## Arf-GAP with Rho-GAP domain, ANK repeat and PH domain-containing protein 1 (ARAP1), Homo sapiens (entries 1 to 216 of 648)

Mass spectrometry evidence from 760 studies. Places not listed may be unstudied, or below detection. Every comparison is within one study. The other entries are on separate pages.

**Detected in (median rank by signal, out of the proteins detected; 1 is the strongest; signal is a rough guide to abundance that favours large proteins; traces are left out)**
* LM2 cells | #460 of 7400 (1 study)
* mature monocyte-derived dendritic cells (Homo sapiens with human herpesvirus 1) | #360 of 3800 (1 study)
* NCI-H660 cells | #700 of 9500 (1 study)
* 451Lu cells | #490 of 4000 (1 study)
* intermediate monocytes | #500 of 4100 (1 study)
* neutrophils | #450 of 3100 (4 studies, 330 to 1400)
* H441 cells | #800 of 7700 (2 studies, 560 to 1000)
* blood platelets | #460 of 2600 (4 studies, 140 to 790)
* SW1463 cells | #850 of 8600 (1 study)
* platelets | #530 of 3300 (6 studies, 390 to 1500)
* NCI-H929 cells | #880 of 8500 (1 study)
* sputum | #520 of 2600 (1 study)
* peripheral blood mononuclear cells | #790 of 5900 (5 studies, 540 to 1900)
* blood neutrophils | #610 of 3500 (10 studies, middle half 450 to 850)
* monocytes (Homo sapiens with Zika virus) | #620 of 2800 (1 study)
* MDA-MB-231-LM2 cells | #960 of 5600 (1 study)
* macrophages | #780 of 3600 (2 studies, 600 to 960)
* JJN-3 cells | #1200 of 8400 (1 study)
* OCI-Ly1 cells | #1200 of 7900 (1 study)
* iPSC-derived macrophages | #900 of 4500 (4 studies, 700 to 1600)
* monocyte-derived mature dendritic cells (Homo sapiens with Human alphaherpesvirus 1) | #850 of 3900 (1 study)
* HMy2.C1R cells | #1200 of 7700 (1 study)
* MNT-1 cells | #1100 of 5800 (2 studies, 850 to 1300)
* LN-18 cells | #680 of 2300 (1 study)
* NCI-H1568 cells | #1200 of 7200 (1 study)
* monocytes | #800 of 2900 (4 studies, 480 to 1300)
* B cells | #810 of 2900 (3 studies, 500 to 1800)
* skin-derived mast cells | #970 of 4100 (1 study)
* monocyte-derived mature dendritic cells (Homo sapiens with Human alphaherpesvirus 2) | #960 of 3900 (1 study)
* cholangiocytes | #1400 of 7500 (1 study)
* low-density neutrophils | #900 of 3200 (1 study)
* D283 Med cells | #1600 of 9600 (1 study)
* THP-1 macrophages (Homo sapiens with Vaccinia virus) | #1500 of 7200 (1 study)
* KBM-7 cells | #1500 of 7500 (1 study)
* vertebra bone marrow | #1300 of 5400 (1 study)
* T24 cells | #1300 of 5700 (3 studies, 1000 to 2700)
* microglia | #1500 of 7200 (1 study)
* CD8+ T cells | #880 of 2500 (2 studies, 450 to 1300)
* pleura | #1300 of 5500 (1 study)
* lung tumor | #1400 of 6600 (3 studies, 1300 to 1600)
* monocyte-derived macrophages | #1200 of 4300 (9 studies, middle half 640 to 1700)
* UM-UC-3 cells | #1200 of 4100 (2 studies, 780 to 1500)
* lentoid bodies | #1700 of 8700 (1 study)
* bronchoalveolar lavage fluid | #1200 of 4600 (1 study)
* LS1034 cells | #1600 of 7900 (1 study)
* CD34+ hematopoietic stem/progenitor cells | #1500 of 7000 (1 study)
* AML blasts | #1400 of 5800 (2 studies, 1100 to 1700)
* SW1710 cells | #950 of 2500 (1 study)
* ABC-1 cells | #1100 of 3300 (1 study)
* HFFF-TERT fibroblasts (Homo sapiens with human cytomegalovirus) | #1500 of 5800 (1 study)
* iPSC-derived microglia | #1400 of 4800 (4 studies, 800 to 1600)
* induced pluripotent stem cells | #1700 of 7700 (15 studies, middle half 1300 to 2900)
* embryoid bodies | #1700 of 7200 (1 study)
* 92-1 cells | #1100 of 2900 (1 study)
* hTERT RPE-1 cells | #1800 of 7800 (2 studies, 1100 to 2500)
* gingival crevicular fluid (Homo sapiens with microbial community) | #1000 of 2500 (1 study)
* fibroblasts (Homo sapiens with human cytomegalovirus) | #1700 of 6600 (1 study)
* naive B cells | #1200 of 3300 (2 studies, 280 to 2100)
* adrenal gland | #1700 of 6900 (2 studies, 1300 to 2100)
* MEL202 R625G-DEG cells | #1900 of 7900 (1 study)
* 1BR3-hTERT cells | #1800 of 7400 (1 study)
* SCaBER cells | #1500 of 5400 (1 study)
* HFFF2 cells (Homo sapiens with Human betaherpesvirus 5) | #1700 of 6800 (1 study)
* gingival fibroblasts (Homo sapiens with Human alphaherpesvirus 1) | #1500 of 5200 (1 study)
* UPMM2 cells | #1200 of 3000 (1 study)
* EGI-1 cells | #1600 of 5800 (1 study)
* carotid artery | #1000 of 2200 (1 study)
* OVCAR-8 cells | #1700 of 6300 (2 studies, 1300 to 2200)
* HFFF2 cells | #1800 of 6700 (1 study)
* pelvis | #1600 of 5400 (1 study)
* UPMM3 cells | #1300 of 3200 (1 study)
* UPMD2 cells | #1300 of 3200 (1 study)
* peripheral blood leukemia cells | #1700 of 5600 (3 studies, 1700 to 2200)
* breast tumor | #1600 of 4900 (3 studies, 1500 to 2600)
* SKM-1 cells | #1700 of 6000 (1 study)
* Caco-2 cells (Homo sapiens with Severe acute respiratory syndrome coronavirus 2) | #1600 of 5100 (4 studies, 1200 to 2400)
* TEX cells | #1900 of 6800 (1 study)
* giant cell tumor of bone cells | #1900 of 7000 (1 study)
* BxPC-3 cells | #1300 of 3400 (2 studies)
* U1 cells (Homo sapiens with Human immunodeficiency virus 1) | #1800 of 6400 (1 study)
* KURAMOCHI cells | #1700 of 5100 (1 study)
* amnion | #1100 of 2100 (1 study)
* ARPE-19 cells | #2100 of 8300 (1 study)
* pancreatic tumor | #2100 of 8200 (2 studies, 1700 to 2600)
* T-ALL cells | #2100 of 7500 (1 study)
* renal proximal tubular epithelial cells | #2100 of 7500 (1 study)
* Mono-Mac-6 cells | #1800 of 6000 (1 study)
* skeletal muscle myotubes | #1400 of 3300 (1 study)
* vertebra | #1800 of 5700 (1 study)
* HaCaT cells (Homo sapiens with Human alphaherpesvirus 1) | #1800 of 5800 (1 study)
* Caco-2 cells | #1700 of 5200 (5 studies, 790 to 2900)
* MOLM-13 cells | #2100 of 7600 (2 studies, 1800 to 2400)
* MV4-11 cells | #1900 of 6300 (6 studies, 1200 to 4200)
* MM6 cells | #1900 of 5900 (1 study)
* renal proximal tubular epithelial cells (Homo sapiens with BK polyomavirus) | #2100 of 7500 (1 study)
* SW1990 cells | #2100 of 7000 (1 study)
* TT cells | #2200 of 8100 (1 study)
* kidney endothelial cells | #2300 of 8500 (1 study)
* head and neck squamous cell carcinoma tumor | #2400 of 9200 (1 study)
* foreskin fibroblasts | #1800 of 5100 (2 studies, 1500 to 2100)
* glioblastoma cells | #2100 of 6800 (4 studies, 1600 to 3000)
* lung endothelial cells | #2300 of 8500 (1 study)
* pelvis bone marrow | #1800 of 5500 (1 study)
* pancreatic stroma | #1800 of 5300 (1 study)
* peripheral blood AML blasts | #1900 of 5500 (1 study)
* skin mast cells | #1400 of 2900 (1 study)
* osteoblasts | #2100 of 7100 (1 study)
* skull | #1600 of 4200 (2 studies, 1500 to 1800)
* HaCaT cells | #2100 of 7100 (4 studies, 1900 to 2900)
* iPSC-derived cardiac cells | #2100 of 6800 (1 study)
* mature monocyte-derived dendritic cells (Homo sapiens with human herpesvirus 2) | #1600 of 3800 (1 study)
* trophectoderm-like cells | #2400 of 8600 (1 study)
* OCI-AML2 cells | #1800 of 5200 (2 studies, 1700 to 2000)
* synovial membrane | #2100 of 7000 (1 study)
* SD-1 cells | #1900 of 5700 (1 study)
* HEK293A cells | #1700 of 4400 (1 study)
* LS180 cells | #2700 of 11000 (1 study)
* adipose tissue mast cells | #1400 of 3000 (1 study)
* NB4 cells | #1800 of 4900 (2 studies, 950 to 2700)
* MUTZ-3 cells | #1700 of 4200 (1 study)
* cardiac endothelial cells | #2400 of 8400 (1 study)
* H9 embryonic stem cells | #1800 of 4600 (1 study)
* NALM-6 cells | #2400 of 8100 (1 study)
* lung | #1900 of 5300 (6 studies, 1300 to 3000)
* embryonic stem cells | #2300 of 7200 (5 studies, 1200 to 4000)
* T2 cells | #1800 of 4700 (1 study)
* cardiac microtissue | #1600 of 3300 (1 study)
* ovarian clear cell carcinoma cells | #2100 of 6100 (1 study)
* RC-K8 cells | #2400 of 7800 (1 study)
* K029A cells | #2200 of 6600 (1 study)
* cancer cell lines | #2300 of 6900 (2 studies, 2100 to 2400)
* K562 cells | #2200 of 6200 (19 studies, middle half 1900 to 2900)
* MRC-5 cells | #2100 of 5900 (1 study)
* fibroblasts (Homo sapiens with Murine respirovirus) | #2400 of 7300 (1 study)
* breast | #2300 of 6600 (2 studies, 1600 to 2900)
* HT-1080 cells | #2000 of 5000 (5 studies, 1400 to 3100)
* spleen | #1600 of 3200 (1 study)
* MRC-5 cells (Homo sapiens with Simian adenovirus Y25 with Severe acute respiratory syndrome coronavirus 2) | #2100 of 5900 (1 study)
* urothelial cells | #2400 of 7500 (1 study)
* HT-29 cells | #2600 of 8300 (4 studies, 1300 to 4600)
* chronic lymphocytic leukemia cells | #1700 of 3800 (3 studies, 1700 to 2300)
* NBL-S cells | #1800 of 3900 (1 study)
* mesenchymal stem cells | #2300 of 6900 (2 studies)
* U937 cells | #2100 of 5800 (5 studies, 2000 to 2400)
* kidney tubular epithelial cells | #2700 of 9200 (1 study)
* CD4+CCR6+ T cells | #2000 of 5000 (1 study)
* prostate cancer cells | #2800 of 9600 (1 study)
* KG-1a cells | #2200 of 6000 (1 study)
* cancer-associated fibroblasts | #2300 of 6700 (2 studies, 2200 to 2400)
* HFFF-TERT fibroblasts | #2400 of 6900 (2 studies, 2300 to 2400)
* KCNR cells | #2700 of 8700 (1 study)
* U-87 MG cells | #2500 of 7900 (2 studies, 1700 to 3400)
* ovarian tumor | #2500 of 7300 (3 studies, 1800 to 3300)
* urothelial cells (Homo sapiens with BK polyomavirus) | #2500 of 7500 (1 study)
* GP2d cells | #2300 of 6200 (1 study)
* PC-3 cells | #2400 of 6900 (7 studies, 1700 to 3300)
* pancreatic islets | #2400 of 6900 (1 study)
* melanoma | #2500 of 7300 (3 studies, 2400 to 2900)
* placenta barrier model | #2400 of 7000 (1 study)
* AsPC-1 cells | #2400 of 6700 (1 study)
* SU.86.86 cells | #2600 of 7900 (1 study)
* liver metastasis | #2400 of 7000 (1 study)
* Ramos cells | #2400 of 6600 (3 studies, 1400 to 3100)
* OCI-AML5 cells | #2200 of 5900 (1 study)
* hepatic progenitor cells | #1700 of 3400 (1 study)
* PLB-985 cells | #2200 of 5900 (1 study)
* brain endothelial cells | #2700 of 8500 (1 study)
* WM239A cells | #2500 of 7200 (1 study)
* osteosarcoma cells | #2500 of 7100 (1 study)
* HFFF-TERT fibroblasts (Homo sapiens with Vaccinia virus) | #2500 of 6900 (2 studies, 2400 to 2600)
* HepG2 cells | #2300 of 6000 (20 studies, middle half 1900 to 2600)
* QBI-293 cells | #2500 of 7000 (1 study)
* skeletal muscle fibers | #1700 of 3200 (1 study)
* aortic endothelial cells | #2700 of 8600 (1 study)
* THP-1 cells | #2100 of 4800 (17 studies, middle half 1800 to 2700)
* HFFF-TERT fibroblasts (Homo sapiens with Human betaherpesvirus 5) | #2500 of 7000 (2 studies, 2000 to 3000)
* RKO cells | #2400 of 6500 (6 studies, 1400 to 3000)
* circulating osteoprogenitor cells | #1600 of 2900 (1 study)
* dermal fibroblasts | #2300 of 5800 (7 studies, 770 to 3500)
* dermal microvascular endothelial cells | #2500 of 6700 (2 studies, 1600 to 3300)
* skin | #1800 of 3600 (8 studies, middle half 1100 to 2100)
* SK-BR-3 cells | #2200 of 5600 (1 study)
* A375R cells | #2300 of 5600 (1 study)
* intestinal organoid monolayers (Homo sapiens with microbial community) | #2400 of 6300 (1 study)
* brain | #2300 of 5700 (2 studies, 1900 to 2700)
* OCI-AML3 cells | #2000 of 4300 (3 studies, 1900 to 2300)
* ME-1 cells | #2300 of 5800 (1 study)
* ML-2 cells | #2300 of 5800 (1 study)
* PL-21 cells | #2300 of 5700 (1 study)
* VL-17A cells | #2400 of 6100 (1 study)
* bone marrow mesenchymal stem cells | #2600 of 7100 (1 study)
* THP-1 macrophages | #2100 of 4900 (7 studies, 1500 to 2900)
* kidney | #1900 of 3900 (3 studies, 1300 to 2900)
* iPSC-derived endothelial cells | #2500 of 6700 (1 study)
* DU145 cells | #2400 of 6200 (2 studies, 1900 to 3000)
* MDA-MB-231 cells | #2300 of 5700 (21 studies, middle half 1600 to 2600)
* MDA-MB-468 cells | #2400 of 6200 (4 studies, 1300 to 2900)
* choroid plexus organoids | #2500 of 6300 (1 study)
* subcutaneous adipose tissue | #2000 of 3900 (1 study)
* neural stem cell spheroids | #1600 of 2600 (1 study)
* thyroid gland | #2000 of 4100 (2 studies, 1300 to 2700)
* skull bone marrow | #2100 of 4300 (1 study)
* SUM159PT cells | #2500 of 6400 (3 studies, 1700 to 2600)
* medulloblastoma tumor | #2900 of 8300 (1 study)
* AML cells | #2400 of 5800 (4 studies, 920 to 3600)
* EOL-1 cells | #2400 of 5900 (1 study)
* THP-1 cells (Homo sapiens with Semliki Forest virus) | #2200 of 4900 (1 study)
* fibroblasts | #2600 of 6800 (5 studies, 2300 to 4500)
* luminal progenitor cells | #2400 of 5800 (1 study)
* monocyte-derived dendritic cells | #1500 of 2100 (1 study)
* Tig120 fibroblasts | #1900 of 3500 (1 study)
* tumor-associated macrophages | #2200 of 4700 (2 studies, 470 to 3900)
* iPS cells | #2700 of 7100 (2 studies, 2700 to 2800)
* acute myeloid leukemia cells | #2100 of 4300 (1 study)
* HMC3 cells | #2900 of 8100 (2 studies, 1400 to 4400)
* CD8+ CAR-T cells | #2600 of 6400 (1 study)